NEK6 – Protein kinase domain-containing protein, Gallus gallus

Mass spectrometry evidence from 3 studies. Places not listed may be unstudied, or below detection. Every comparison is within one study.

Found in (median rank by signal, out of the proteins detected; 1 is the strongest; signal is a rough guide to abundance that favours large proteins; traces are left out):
chondrogenic micromass culture — #1200 of 5900 (1 study)
DT40 cells — #3400 of 6100 (1 study)
bursa of Fabricius (Gallus gallus with Reticuloendotheliosis virus) — #3500 of 5600 (1 study)